## Day 12 versus day 10 horse embryos: whole-conceptus proteome

Whole horse embryos were flushed from the uterus on day 10 or day 12 after ovulation, when the conceptus is expanding rapidly and signalling the mare for maternal recognition of pregnancy. Day-12 embryos are generally several millimetres larger than day-10 ones. The equine conceptus is known to make oestrogens and prostaglandins during this period.

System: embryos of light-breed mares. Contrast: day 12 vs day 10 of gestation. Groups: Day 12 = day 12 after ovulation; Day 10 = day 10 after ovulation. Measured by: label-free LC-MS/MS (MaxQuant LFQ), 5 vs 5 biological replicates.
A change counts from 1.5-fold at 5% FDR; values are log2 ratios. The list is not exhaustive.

Of 758 proteins tested, 28 were higher and 23 lower in “Day 12” than in “Day 10”.

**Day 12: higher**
{"id": "XP_023490093.1", "protein_name": "pseudouridine-5-phosphatase", "log2_fold_change": "+1.9", "replicates_agreeing": "5/5"}
{"id": "XP_023498836.1", "protein_name": "lysophospholipid acyltransferase 5 isoform X2", "log2_fold_change": "+1.7", "replicates_agreeing": "5/5"}
{"id": "XP_023474523.1", "protein_name": "creatine kinase U-type, mitochondrial", "log2_fold_change": "+1.5", "replicates_agreeing": "5/5"}
{"id": "XP_001497214.1", "protein_name": "ATP synthase subunit O, mitochondrial", "log2_fold_change": "+1.4", "replicates_agreeing": "5/5"}
{"id": "XP_001494136.2", "protein_name": "fumarylacetoacetate hydrolase domain-containing protein 2A isoform X1", "log2_fold_change": "+1.4", "replicates_agreeing": "5/5"}
{"id": "XP_001500663.2", "protein_name": "Golgi phosphoprotein 3", "log2_fold_change": "+1.3", "replicates_agreeing": "5/5"}
{"id": "CYP19A1", "protein_name": "Aromatase", "log2_fold_change": "+1.3", "replicates_agreeing": "5/5"}
{"id": "XP_005609709.1", "protein_name": "dimethylaniline monooxygenase", "log2_fold_change": "+1.2", "replicates_agreeing": "5/5"}
{"id": "XP_023491582.1", "protein_name": "6-phosphogluconate dehydrogenase, decarboxylating", "log2_fold_change": "+1.0", "replicates_agreeing": "5/5"}
{"id": "XP_005600915.2", "protein_name": "beta-galactosidase isoform X2", "log2_fold_change": "+1.0", "replicates_agreeing": "5/5"}
{"id": "XP_023489698.1", "protein_name": "B-cell receptor-associated protein 31", "log2_fold_change": "+1.0", "replicates_agreeing": "5/5"}
{"id": "XP_023505642.1", "protein_name": "isocitrate dehydrogenase", "log2_fold_change": "+0.9", "replicates_agreeing": "5/5"}
{"id": "XP_001492114.4", "protein_name": "galactokinase", "log2_fold_change": "+0.9", "replicates_agreeing": "5/5"}
{"id": "XP_001504338.2", "protein_name": "glyoxylate reductase/hydroxypyruvate reductase", "log2_fold_change": "+0.9", "replicates_agreeing": "5/5"}
{"id": "XP_023482390.1", "protein_name": "14-3-3 protein beta/alpha", "log2_fold_change": "+0.8", "replicates_agreeing": "5/5"}
{"id": "XP_023510598.1", "protein_name": "ribonuclease inhibitor", "log2_fold_change": "+0.8", "replicates_agreeing": "5/5"}
{"id": "HK2", "protein_name": "Hexokinase-2", "log2_fold_change": "+0.8", "replicates_agreeing": "5/5"}
{"id": "XP_023510575.1", "protein_name": "AP-2 complex subunit alpha-2 isoform X2", "log2_fold_change": "+0.8", "replicates_agreeing": "5/5"}
{"id": "XP_023497317.1", "protein_name": "phosphoglycerate mutase 1", "log2_fold_change": "+0.7", "replicates_agreeing": "5/5"}
{"id": "XP_023506009.1", "protein_name": "lactadherin isoform X3", "log2_fold_change": "+0.7", "replicates_agreeing": "4/4"}
{"id": "XP_001491217.1", "protein_name": "cystatin-B", "log2_fold_change": "+0.7", "replicates_agreeing": "5/5"}
{"id": "XP_023503757.1", "protein_name": "cytosolic non-specific dipeptidase", "log2_fold_change": "+0.7", "replicates_agreeing": "5/5"}
{"id": "XP_001501082.3", "protein_name": "galectin-1", "log2_fold_change": "+0.6", "replicates_agreeing": "5/5"}
{"id": "XP_023492402.1", "protein_name": "annexin A2 isoform X1", "log2_fold_change": "+0.6", "replicates_agreeing": "5/5"}
{"id": "XP_023483749.1", "protein_name": "alpha-actinin-1 isoform X2", "log2_fold_change": "+0.6", "replicates_agreeing": "5/5"}

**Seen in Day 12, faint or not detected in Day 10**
{"gene_or_accession": "XP_001503853.1", "protein": "NADH dehydrogenase", "replicates_detected": "4/5"}
{"gene_or_accession": "XP_023505174.1", "protein": "ethylmalonyl-CoA decarboxylase isoform X2", "replicates_detected": "4/5"}
{"gene_or_accession": "PTGES", "protein": "Prostaglandin E synthase", "replicates_detected": "4/5"}

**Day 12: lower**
{"gene_or_accession": "XP_023503720.1", "protein": "serpin B11", "log2_fold_change": -3.9, "replicates_agreeing": "3/3"}
{"gene_or_accession": "XP_001504396.1", "protein": "vascular non-inflammatory molecule 3 isoform X1", "log2_fold_change": -3.0, "replicates_agreeing": "5/5"}
{"gene_or_accession": "XP_023503526.1", "protein": "katanin p60 ATPase-containing subunit A-like 2 isoform X7", "log2_fold_change": -1.8, "replicates_agreeing": "5/5"}
{"gene_or_accession": "XP_023506876.1", "protein": "pantetheinase isoform X3", "log2_fold_change": -1.8, "replicates_agreeing": "5/5"}
{"gene_or_accession": "XP_023490651.1", "protein": "retinoic acid receptor responder protein 1-like isoform X3", "log2_fold_change": -1.3, "replicates_agreeing": "3/3"}
{"gene_or_accession": "XP_005597812.1", "protein": "eukaryotic initiation factor 4A-I isoform X2", "log2_fold_change": -1.3, "replicates_agreeing": "5/5"}
{"gene_or_accession": "XP_001490312.3", "protein": "inositol oxygenase", "log2_fold_change": -1.3, "replicates_agreeing": "2/2"}
{"gene_or_accession": "XP_023493613.1", "protein": "heterogeneous nuclear ribonucleoprotein D-like isoform X2", "log2_fold_change": -1.0, "replicates_agreeing": "5/5"}
{"gene_or_accession": "XP_023496350.1", "protein": "calcyclin-binding protein isoform X1", "log2_fold_change": -1.0, "replicates_agreeing": "4/4"}
{"gene_or_accession": "XP_014586907.1", "protein": "actin-related protein 2/3 complex subunit 4 isoform X14", "log2_fold_change": -1.0, "replicates_agreeing": "5/5"}
{"gene_or_accession": "XP_001498213.1", "protein": "60S ribosomal protein L9", "log2_fold_change": -0.9, "replicates_agreeing": "2/2"}
{"gene_or_accession": "XP_005606705.1", "protein": "60S ribosomal protein L3", "log2_fold_change": -0.9, "replicates_agreeing": "5/5"}
{"gene_or_accession": "XP_023498320.1", "protein": "nucleolin", "log2_fold_change": -0.8, "replicates_agreeing": "5/5"}
{"gene_or_accession": "XP_001488416.1", "protein": "T-complex protein 1 subunit eta", "log2_fold_change": -0.8, "replicates_agreeing": "5/5"}
{"gene_or_accession": "XP_001496882.1", "protein": "peroxiredoxin-6", "log2_fold_change": -0.8, "replicates_agreeing": "4/4"}
{"gene_or_accession": "XP_023489957.1", "protein": "tyrosine--tRNA ligase, cytoplasmic isoform X1", "log2_fold_change": -0.7, "replicates_agreeing": "4/4"}
{"gene_or_accession": "XP_023498047.1", "protein": "bifunctional purine biosynthesis protein PURH", "log2_fold_change": -0.7, "replicates_agreeing": "5/5"}
{"gene_or_accession": "XP_023487994.1", "protein": "nuclease-sensitive element-binding protein 1 isoform X1", "log2_fold_change": -0.6, "replicates_agreeing": "5/5"}
{"gene_or_accession": "XP_001499464.1", "protein": "T-complex protein 1 subunit zeta", "log2_fold_change": -0.6, "replicates_agreeing": "5/5"}
{"gene_or_accession": "XP_005615050.2", "protein": "nucleophosmin isoform X1", "log2_fold_change": -0.6, "replicates_agreeing": "5/5"}
{"gene_or_accession": "XP_001501256.1", "protein": "eukaryotic translation initiation factor 3 subunit L", "log2_fold_change": -0.6, "replicates_agreeing": "5/5"}

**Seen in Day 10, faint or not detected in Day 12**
{"id": "XP_001504803.1", "description": "vitelline membrane outer layer protein 1 homolog", "replicates_detected": "4/5"}
{"id": "XP_023493776.1", "description": "serine protease HTRA1", "replicates_detected": "4/5"}

Aromatase (CYP19A1) is higher on day 12 and prostaglandin E synthase is detected on day 12 but not on day 10, consistent with rising oestrogen and prostaglandin synthesis by the conceptus. Ribosomal proteins L9 and L3, nucleolin, nucleophosmin and TRiC chaperonin subunits are lower, while several mitochondrial and glycolytic enzymes are higher. Embryos were recovered by uterine flushing, so some uterine-fluid proteins may be carried over, and part of the difference reflects embryo size as well as day.